## Chlamydomonas reinhardtii CHLRE_14g612450v5 – Large ribosomal subunit protein uL15/eL18 domain-containing protein

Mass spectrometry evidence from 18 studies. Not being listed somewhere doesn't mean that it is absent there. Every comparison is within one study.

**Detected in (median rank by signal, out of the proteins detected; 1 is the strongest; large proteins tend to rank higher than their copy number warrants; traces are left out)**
  cultured cells  no. 280 of 2300 (15 studies, middle half 240 to 480)

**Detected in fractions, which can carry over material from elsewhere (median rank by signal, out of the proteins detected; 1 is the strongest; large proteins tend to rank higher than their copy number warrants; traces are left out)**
  culture medium  no. 26 of 450 (1 study)
  cultured cells, thylakoids  no. 360 of 2200 (1 study)

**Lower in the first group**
  Chlamydomonas reinhardtii CC-4349 cells grown photoautotrophically; very low CO2 (24 h) vs high CO2, in wild type: 1.5× (n=6)
  Chlamydomonas reinhardtii CC-4349 cells grown photoautotrophically; very low CO2 (24 h) vs high CO2, in CP12 deletion mutant: 1.6× (n=6)

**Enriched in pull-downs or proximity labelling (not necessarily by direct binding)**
  anti-HA pull-downs of plastid ribosomes (uL5c-HA) from Chlamydomonas reinhardtii CC-1690 cells vs anti-HA pull-downs from Chlamydomonas reinhardtii CC-1690 cells without HA-tagged protein; uL5c-HA pull-down vs untagged control, both at 25 °C: 24× (n=3)
  anti-HA pull-downs of plastid ribosomes (uL5c-HA) from Chlamydomonas reinhardtii CC-1690 cells vs anti-HA pull-downs from Chlamydomonas reinhardtii CC-1690 cells without HA-tagged protein; uL5c-HA pull-down vs untagged control, both after 15 min at 40 °C: 3.9× (n=3)